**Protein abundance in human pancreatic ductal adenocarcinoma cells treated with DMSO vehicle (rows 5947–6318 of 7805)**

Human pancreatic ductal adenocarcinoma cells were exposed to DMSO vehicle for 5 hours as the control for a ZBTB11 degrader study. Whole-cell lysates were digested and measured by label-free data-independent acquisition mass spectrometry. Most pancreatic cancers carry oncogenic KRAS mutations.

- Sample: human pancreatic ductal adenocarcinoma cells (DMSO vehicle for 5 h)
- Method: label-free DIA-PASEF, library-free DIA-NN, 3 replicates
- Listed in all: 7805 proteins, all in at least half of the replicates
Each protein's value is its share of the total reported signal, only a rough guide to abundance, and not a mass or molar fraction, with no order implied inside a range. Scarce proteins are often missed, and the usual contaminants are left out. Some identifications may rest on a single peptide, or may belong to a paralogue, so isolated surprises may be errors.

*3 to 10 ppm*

| symbol | protein |
| --- | --- |
| ABCA2 | ATP-binding cassette sub-family A member 2 |
| ABCC5 | ATP-binding cassette sub-family C member 5 |
| ABHD5 | 1-acylglycerol-3-phosphate O-acyltransferase ABHD5 |
| ABRAXAS1 | BRCA1-A complex subunit Abraxas 1 |
| ACTR3B | Actin-related protein 3B |
| ADAT1 | tRNA-specific adenosine deaminase 1 |
| ADCY7 | Adenylate cyclase type 7 |
| ADCY9 | Adenylate cyclase type 9 |
| AGTPBP1 | Cytosolic carboxypeptidase 1 |
| AJUBA | LIM domain-containing protein ajuba |
| ALKBH3 | Alpha-ketoglutarate-dependent dioxygenase alkB homolog 3 |
| ALKBH7 | Alpha-ketoglutarate-dependent dioxygenase alkB homolog 7, mitochondrial |
| AMPD3 | AMP deaminase 3 |
| ANK2 | Ankyrin-2 |
| AP1G2 | AP-1 complex subunit gamma-like 2 |
| APC | Adenomatous polyposis coli protein |
| APEX2 | DNA-(apurinic or apyrimidinic site) endonuclease 2 |
| APTX | Aprataxin |
| ARHGAP18 | Rho GTPase-activating protein 18 |
| ARL14EP | ARL14 effector protein |
| ASAH1 | Acid ceramidase |
| ASNSD1 | Asparagine synthetase domain-containing protein 1 |
| ATAT1 | Alpha-tubulin N-acetyltransferase 1 |
| ATG2A | Autophagy-related protein 2 homolog A |
| ATP23 | Mitochondrial inner membrane protease ATP23 homolog |
| ATP7A | Copper-transporting ATPase 1 |
| ATPSCKMT | ATP synthase subunit C lysine N-methyltransferase |
| AXIN1 | Axin-1 |
| B3GALT6 | Beta-1,3-galactosyltransferase 6 |
| BANF1 | Barrier-to-autointegration factor |
| BBX | HMG box transcription factor BBX |
| BCL2L12 | Bcl-2-like protein 12 |
| BCLAF3 | BCLAF1 and THRAP3 family member 3 |
| BDH1 | D-beta-hydroxybutyrate dehydrogenase, mitochondrial |
| BLTP2 | Bridge-like lipid transfer protein family member 2 |
| BLTP3A | Bridge-like lipid transfer protein family member 3A |
| BRI3 | Membrane protein BRI3 |
| BRWD1 | Bromodomain and WD repeat-containing protein 1 |
| BSCL2 | Seipin |
| BTBD10 | BTB/POZ domain-containing protein 10 |
| BTN2A1 | Butyrophilin subfamily 2 member A1 |
| C1GALT1 | Glycoprotein-N-acetylgalactosamine 3-beta-galactosyltransferase 1 |
| C1orf159 | Uncharacterized protein C1orf159 |
| C3orf33 | Protein C3orf33 |
| C9orf40 | Uncharacterized protein C9orf40 |
| CALB2 | Calretinin |
| CALCOCO2 | Calcium-binding and coiled-coil domain-containing protein 2 |
| CARD17P | Putative caspase recruitment domain-containing protein 17P |
| CARMIL1 | F-actin-uncapping protein LRRC16A |
| CASP9 | Caspase-9 |
| CATIP | Ciliogenesis-associated TTC17-interacting protein |
| CBFA2T2 | Protein CBFA2T2 |
| CC2D1B | Coiled-coil and C2 domain-containing protein 1B |
| CD320 | CD320 antigen |
| CDC37L1 | Hsp90 co-chaperone Cdc37-like 1 |
| CDT1 | DNA replication factor Cdt1 |
| CELSR2 | Cadherin EGF LAG seven-pass G-type receptor 2 |
| CENPE | Centromere-associated protein E |
| CENPL | Centromere protein L |
| CENPM | Centromere protein M |
| CENPP | Centromere protein P |
| CEP131 | Centrosomal protein of 131 kDa |
| CEP350 | Centrosome-associated protein 350 |
| CERS1 | Ceramide synthase 1 |
| CHAC2 | Glutathione-specific gamma-glutamylcyclotransferase 2 |
| CHD3 | Chromodomain-helicase-DNA-binding protein 3 |
| CHEK1 | Serine/threonine-protein kinase Chk1 |
| CHKA | Choline kinase alpha |
| CISD1 | CDGSH iron-sulfur domain-containing protein 1 |
| CKAP2L | Cytoskeleton-associated protein 2-like |
| CLCN2 | Chloride channel protein 2 |
| CLCN6 | H(+)/Cl(-) exchange transporter 6 |
| CLDN1 | Claudin-1 |
| CMC2 | COX assembly mitochondrial protein 2 homolog |
| CNNM2 | Metal transporter CNNM2 |
| COL1A2 | Collagen alpha-2(I) chain |
| CRADD | Death domain-containing protein CRADD |
| CRIM1 | Cysteine-rich motor neuron 1 protein |
| CRY1 | Cryptochrome-1 |
| CUL9 | Cullin-9 |
| CWC15 | Spliceosome-associated protein CWC15 homolog |
| CXorf38 | Uncharacterized protein CXorf38 |
| CYB5R4 | Cytochrome b5 reductase 4 |
| DDA1 | DET1- and DDB1-associated protein 1 |
| DENND4B | DENN domain-containing protein 4B |
| DENND5A | DENN domain-containing protein 5A |
| DEPTOR | DEP domain-containing mTOR-interacting protein |
| DHRS3 | Short-chain dehydrogenase/reductase 3 |
| DMXL2 | DmX-like protein 2 |
| DNAAF2 | Protein kintoun |
| DOLK | Dolichol kinase |
| DYM | Dymeclin |
| DYNC2I2 | Cytoplasmic dynein 2 intermediate chain 2 |
| EEF1AKMT4/EEF1AKMT4-ECE2 | EEF1A lysine methyltransferase 4 |
| EFCAB14 | EF-hand calcium-binding domain-containing protein 14 |
| EGR1 | Early growth response protein 1 |
| ENTR1 | Endosome-associated-trafficking regulator 1 |
| ETNK1 | Ethanolamine kinase 1 |
| EVI5L | EVI5-like protein |
| EYA3 | Protein phosphatase EYA3 |
| FAM107B | Protein FAM107B |
| FAM117B | Protein FAM117B |
| FAM118A | Protein FAM118A |
| FAM204A | Protein FAM204A |
| FANCG | Fanconi anemia group G protein |
| FEM1B | Protein fem-1 homolog B |
| FERRY3 | Ferry endosomal RAB5 effector complex subunit 3 |
| FGFR1OP2 | FGFR1 oncogene partner 2 |
| FIG4 | Polyphosphoinositide phosphatase |
| FNDC3B | Fibronectin type III domain-containing protein 3B |
| FNIP1 | Folliculin-interacting protein 1 |
| FSIP2 | Fibrous sheath-interacting protein 2 |
| FUCA2 | Plasma alpha-L-fucosidase |
| GABPB1 | GA-binding protein subunit beta-1 |
| GBX2 | Homeobox protein GBX-2 |
| GCAT | 2-amino-3-ketobutyrate coenzyme A ligase, mitochondrial |
| GDPD1 | Lysophospholipase D GDPD1 |
| GGA3 | ADP-ribosylation factor-binding protein GGA3 |
| GID4 | Glucose-induced degradation protein 4 homolog |
| GJC1 | Gap junction gamma-1 protein |
| GKAP1 | G kinase-anchoring protein 1 |
| GNAZ | Guanine nucleotide-binding protein G(z) subunit alpha |
| GPCPD1 | Glycerophosphocholine phosphodiesterase GPCPD1 |
| GRAMD1B | Protein Aster-B |
| GZF1 | GDNF-inducible zinc finger protein 1 |
| HAUS2 | HAUS augmin-like complex subunit 2 |
| HAUS7 | HAUS augmin-like complex subunit 7 |
| HEATR5A | HEAT repeat-containing protein 5A |
| HELB | DNA helicase B |
| HEXD | Hexosaminidase D |
| HEXIM2 | Protein HEXIM2 |
| HIP1R | Huntingtin-interacting protein 1-related protein |
| HMG20B | SWI/SNF-related matrix-associated actin-dependent regulator of chromatin subfamily E member 1-related |
| HMGXB3 | HMG domain-containing protein 3 |
| HOMER1 | Homer protein homolog 1 |
| HPCA | Neuron-specific calcium-binding protein hippocalcin |
| HSP90AA4P | Putative heat shock protein HSP 90-alpha A4 |
| HSPG2 | Basement membrane-specific heparan sulfate proteoglycan core protein |
| HYAL2 | Hyaluronidase-2 |
| IFI16 | Gamma-interferon-inducible protein 16 |
| IFT172 | Intraflagellar transport protein 172 homolog |
| IL1RAPL1 | Interleukin-1 receptor accessory protein-like 1 |
| ING3 | Inhibitor of growth protein 3 |
| INO80C | INO80 complex subunit C |
| INPP5F | Phosphatidylinositide phosphatase SAC2 |
| ISG15 | Ubiquitin-like protein ISG15 |
| ITPRIP | Inositol 1,4,5-trisphosphate receptor-interacting protein |
| JMJD1C | Probable JmjC domain-containing histone demethylation protein 2C |
| KIAA0930 | Uncharacterized protein KIAA0930 |
| KIAA1143 | Uncharacterized protein KIAA1143 |
| KIF16B | Kinesin-like protein KIF16B |
| KIFC3 | Kinesin-like protein KIFC3 |
| KLHL12 | Kelch-like protein 12 |
| KLHL20 | Kelch-like protein 20 |
| KLHL5 | Kelch-like protein 5 |
| KMT2B | Histone-lysine N-methyltransferase 2B |
| KNL1 | Outer kinetochore KNL1 complex subunit KNL1 |
| KSR1 | Kinase suppressor of Ras 1 |
| LAMB2 | Laminin subunit beta-2 |
| LDHD | Probable D-lactate dehydrogenase, mitochondrial |
| LGMN | Legumain |
| LIF | Leukemia inhibitory factor |
| LIMK1 | LIM domain kinase 1 |
| LINC02872 | Uncharacterized protein encoded by LINC02872 |
| LPXN | Leupaxin |
| LSM7 | U6 snRNA-associated Sm-like protein LSm7 |
| MACIR | Macrophage immunometabolism regulator |
| MAEA | E3 ubiquitin-protein transferase MAEA |
| MAGED1 | Melanoma-associated antigen D1 |
| MAGI1 | Membrane-associated guanylate kinase, WW and PDZ domain-containing protein 1 |
| MAN2C1 | Alpha-mannosidase 2C1 |
| MAP10 | Microtubule-associated protein 10 |
| MAP1A | Microtubule-associated protein 1A |
| MAP3K11 | Mitogen-activated protein kinase kinase kinase 11 |
| MAP3K3 | Mitogen-activated protein kinase kinase kinase 3 |
| MCRS1 | Microspherule protein 1 |
| MED13 | Mediator of RNA polymerase II transcription subunit 13 |
| MED26 | Mediator of RNA polymerase II transcription subunit 26 |
| MFSD8 | Major facilitator superfamily domain-containing protein 8 |
| MICU1 | Calcium uptake protein 1, mitochondrial |
| MINDY2 | Ubiquitin carboxyl-terminal hydrolase MINDY-2 |
| MON1A | Vacuolar fusion protein MON1 homolog A |
| MPV17 | Mitochondrial inner membrane protein Mpv17 |
| MRPL32 | Large ribosomal subunit protein bL32m |
| MTSS2 | Protein MTSS 2 |
| MTX3 | Metaxin-3 |
| MUTYH | Adenine DNA glycosylase |
| MYH14 | Myosin-14 |
| MYL9 | Myosin regulatory light polypeptide 9 |
| NAA80 | N-alpha-acetyltransferase 80 |
| NAB1 | NGFI-A-binding protein 1 |
| NBEAL1 | Neurobeachin-like protein 1 |
| NCAPG2 | Condensin-2 complex subunit G2 |
| NCOA6 | Nuclear receptor coactivator 6 |
| NCOR2 | Nuclear receptor corepressor 2 |
| NDFIP2 | NEDD4 family-interacting protein 2 |
| NDUFA3 | NADH dehydrogenase [ubiquinone] 1 alpha subcomplex subunit 3 |
| NDUFB11 | NADH dehydrogenase [ubiquinone] 1 beta subcomplex subunit 11, mitochondrial |
| NDUFC2 | NADH dehydrogenase [ubiquinone] 1 subunit C2 |
| NEK3 | Serine/threonine-protein kinase Nek3 |
| NEURL4 | Neuralized-like protein 4 |
| NHEJ1 | Non-homologous end-joining factor 1 |
| NT5C3B | 7-methylguanosine phosphate-specific 5'-nucleotidase |
| NTAN1 | Protein N-terminal asparagine amidohydrolase |
| NTAQ1 | Protein N-terminal glutamine amidohydrolase |
| NUFIP1 | FMR1-interacting protein NUFIP1 |
| OIP5 | Protein Mis18-beta |
| PABIR2 | PABIR family member 2 |
| PACC1 | Proton-activated chloride channel |
| PAN3 | PAN2-PAN3 deadenylation complex subunit PAN3 |
| PAOX | Peroxisomal N(1)-acetyl-spermine/spermidine oxidase |
| PCBP4 | Poly(rC)-binding protein 4 |
| PCLAF | PCNA-associated factor |
| PDE4DIP | Myomegalin |
| PDLIM5 | PDZ and LIM domain protein 5 |
| PER1 | Period circadian protein homolog 1 |
| PET100 | Protein PET100 homolog, mitochondrial |
| PEX14 | Peroxisomal membrane protein PEX14 |
| PHACTR2 | Phosphatase and actin regulator 2 |
| PHC1 | Polyhomeotic-like protein 1 |
| PHF20L1 | PHD finger protein 20-like protein 1 |
| PHLDA2 | Pleckstrin homology-like domain family A member 2 |
| PIGU | GPI-anchor transamidase component PIGU |
| PIGW | Glucosaminyl-phosphatidylinositol-acyltransferase PIGW |
| PIK3CA | Phosphatidylinositol 4,5-bisphosphate 3-kinase catalytic subunit alpha isoform |
| PKMYT1 | Membrane-associated tyrosine- and threonine-specific cdc2-inhibitory kinase |
| PLEKHA1 | Pleckstrin homology domain-containing family A member 1 |
| PLEKHF1 | Pleckstrin homology domain-containing family F member 1 |
| PLEKHG3 | Pleckstrin homology domain-containing family G member 3 |
| PLPP2 | Phospholipid phosphatase 2 |
| PLSCR3 | Phospholipid scramblase 3 |
| PMS1 | PMS1 protein homolog 1 |
| PNISR | Arginine/serine-rich protein PNISR |
| POC1A | POC1 centriolar protein homolog A |
| POLR3K | DNA-directed RNA polymerase III subunit RPC10 |
| POMK | Protein O-mannose kinase |
| POT1 | Protection of telomeres protein 1 |
| PPCDC | Phosphopantothenoylcysteine decarboxylase |
| PPDPF | Pancreatic progenitor cell differentiation and proliferation factor |
| PPIP5K1 | Inositol hexakisphosphate and diphosphoinositol-pentakisphosphate kinase 1 |
| PPP1R14B | Protein phosphatase 1 regulatory subunit 14B |
| PPP1R35 | Protein phosphatase 1 regulatory subunit 35 |
| PRKAB1 | 5'-AMP-activated protein kinase subunit beta-1 |
| PRR14L | Protein PRR14L |
| PRXL2C | Peroxiredoxin-like 2C |
| PTDSS2 | Phosphatidylserine synthase 2 |
| PTEN | Phosphatidylinositol 3,4,5-trisphosphate 3-phosphatase and dual-specificity protein phosphatase PTEN |
| PTOV1 | Prostate tumor-overexpressed gene 1 protein |
| PTPRG | Receptor-type tyrosine-protein phosphatase gamma |
| RAB27A | Ras-related protein Rab-27A |
| RAB28 | Ras-related protein Rab-28 |
| RAB2B | Ras-related protein Rab-2B |
| RAB3IL1 | Guanine nucleotide exchange factor for Rab-3A |
| RAB7B | Ras-related protein Rab-7b |
| RABAC1 | Prenylated Rab acceptor protein 1 |
| RAI1 | Retinoic acid-induced protein 1 |
| RBM3 | RNA-binding protein 3 |
| RBSN | Rabenosyn-5 |
| RC3H1 | Roquin-1 |
| RFX3 | Transcription factor RFX3 |
| RHOB | Rho-related GTP-binding protein RhoB |
| RHPN1 | Rhophilin-1 |
| RNF130 | E3 ubiquitin-protein ligase RNF130 |
| RNF167 | E3 ubiquitin-protein ligase RNF167 |
| RNF25 | E3 ubiquitin-protein ligase RNF25 |
| RNF34 | E3 ubiquitin-protein ligase RNF34 |
| RPS6KA5 | Ribosomal protein S6 kinase alpha-5 |
| RPS6KC1 | Ribosomal protein S6 kinase delta-1 |
| RSPH3 | Radial spoke head protein 3 homolog |
| RTL8A | Retrotransposon Gag-like protein 8A |
| RWDD2B | RWD domain-containing protein 2B |
| RWDD4 | RWD domain-containing protein 4 |
| RXRB | Retinoic acid receptor RXR-beta |
| S100A3 | Protein S100-A3 |
| SDCCAG8 | Serologically defined colon cancer antigen 8 |
| SDF2 | Stromal cell-derived factor 2 |
| SECISBP2 | Selenocysteine insertion sequence-binding protein 2 |
| SELENOM | Selenoprotein M |
| SEMA4C | Semaphorin-4C |
| SENP5 | Sentrin-specific protease 5 |
| SENP6 | Sentrin-specific protease 6 |
| SERPINE1 | Plasminogen activator inhibitor 1 |
| SFT2D3 | Vesicle transport protein SFT2C |
| SGMS2 | Phosphatidylcholine:ceramide cholinephosphotransferase 2 |
| SH3BP2 | SH3 domain-binding protein 2 |
| SH3BP5L | SH3 domain-binding protein 5-like |
| SH3D19 | SH3 domain-containing protein 19 |
| SHH | Sonic hedgehog protein |
| SHPRH | E3 ubiquitin-protein ligase SHPRH |
| SIK2 | Serine/threonine-protein kinase SIK2 |
| SLC15A4 | Solute carrier family 15 member 4 |
| SLC17A9 | Voltage-gated purine nucleotide uniporter SLC17A9 |
| SLC18B1 | MFS-type transporter SLC18B1 |
| SLC25A14 | Brain mitochondrial carrier protein 1 |
| SLC25A15 | Mitochondrial ornithine transporter 1 |
| SLC25A46 | Mitochondrial outer membrane protein SLC25A46 |
| SLC2A6 | Solute carrier family 2, facilitated glucose transporter member 6 |
| SLC35A1 | CMP-sialic acid transporter |
| SLC35A2 | UDP-galactose translocator |
| SLC35C1 | GDP-fucose transporter 1 |
| SLC35C2 | Solute carrier family 35 member C2 |
| SLC52A2 | Solute carrier family 52, riboflavin transporter, member 2 |
| SLC7A6OS | Probable RNA polymerase II nuclear localization protein SLC7A6OS |
| SLC9A7 | Sodium/hydrogen exchanger 7 |
| SNAP47 | Synaptosomal-associated protein 47 |
| SOWAHC | Ankyrin repeat domain-containing protein SOWAHC |
| SPA17 | Sperm surface protein Sp17 |
| SPATA2L | Spermatogenesis-associated protein 2-like protein |
| SPPL2B | Signal peptide peptidase-like 2B |
| SREBF2 | Sterol regulatory element-binding protein 2 |
| SSBP3 | Single-stranded DNA-binding protein 3 |
| ST3GAL2 | CMP-N-acetylneuraminate-beta-galactosamide-alpha-2,3-sialyltransferase 2 |
| STEAP2 | Metalloreductase STEAP2 |
| TACC2 | Transforming acidic coiled-coil-containing protein 2 |
| TADA3 | Transcriptional adapter 3 |
| TAF1D | TATA box-binding protein-associated factor RNA polymerase I subunit D |
| TAOK3 | Serine/threonine-protein kinase TAO3 |
| TARBP2 | RISC-loading complex subunit TARBP2 |
| TBL1X | F-box-like/WD repeat-containing protein TBL1X |
| TBX2 | T-box transcription factor TBX2 |
| TEDC1 | Tubulin epsilon and delta complex protein 1 |
| TENT4A | Terminal nucleotidyltransferase 4A |
| TEP1 | Telomerase protein component 1 |
| TEX30 | Testis-expressed protein 30 |
| TGFB1I1 | Transforming growth factor beta-1-induced transcript 1 protein |
| THBS1 | Thrombospondin-1 |
| THG1L | Probable tRNA(His) guanylyltransferase |
| TIGD1 | Tigger transposable element-derived protein 1 |
| TMEM131L | Transmembrane protein 131-like |
| TMEM161B | Transmembrane protein 161B |
| TMEM168 | Transmembrane protein 168 |
| TMEM63B | Mechanosensitive cation channel TMEM63B |
| TOPORS | E3 ubiquitin-protein ligase Topors |
| TPST2 | Protein-tyrosine sulfotransferase 2 |
| TRAPPC1 | Trafficking protein particle complex subunit 1 |
| TRERF1 | Transcriptional-regulating factor 1 |
| TRIM16 | Tripartite motif-containing protein 16 |
| TRIM47 | E3 ubiquitin-protein ligase TRIM47 |
| TRIOBP | TRIO and F-actin-binding protein |
| TRIP4 | Activating signal cointegrator 1 |
| TSC1 | Hamartin |
| TSPAN3 | Tetraspanin-3 |
| TUFT1 | Tuftelin |
| UBE2J2 | Ubiquitin-conjugating enzyme E2 J2 |
| UBE3B | Ubiquitin-protein ligase E3B |
| UBN1 | Ubinuclein-1 |
| UPP1 | Uridine phosphorylase 1 |
| VPS13B | Intermembrane lipid transfer protein VPS13B |
| WASHC3 | WASH complex subunit 3 |
| WDR20 | WD repeat-containing protein 20 |
| WDR35 | WD repeat-containing protein 35 |
| WDTC1 | WD and tetratricopeptide repeats protein 1 |
| YAF2 | YY1-associated factor 2 |
| YIPF1 | Protein YIPF1 |
| ZC3H7A | Zinc finger CCCH domain-containing protein 7A |
| ZDHHC1 | Palmitoyltransferase ZDHHC1 |
| ZDHHC6 | Palmitoyltransferase ZDHHC6 |
| ZFAND5 | AN1-type zinc finger protein 5 |
| ZFP92 | Zinc finger protein 92 homolog |
| ZMYM1 | Zinc finger MYM-type protein 1 |
| ZNF189 | Zinc finger protein 189 |
| ZNF277 | Zinc finger protein 277 |
| ZNF280D | Zinc finger protein 280D |
| ZNF318 | Zinc finger protein 318 |
| ZNF35 | Zinc finger protein 35 |
| ZNF460 | Zinc finger protein 460 |
| ZNF574 | Zinc finger protein 574 |
| ZNF672 | Zinc finger protein 672 |
| ZNF706 | Zinc finger protein 706 |
| ZNF845 | Zinc finger protein 845 |
| ZNHIT6 | Box C/D snoRNA protein 1 |
| ZNRD2 | Protein ZNRD2 |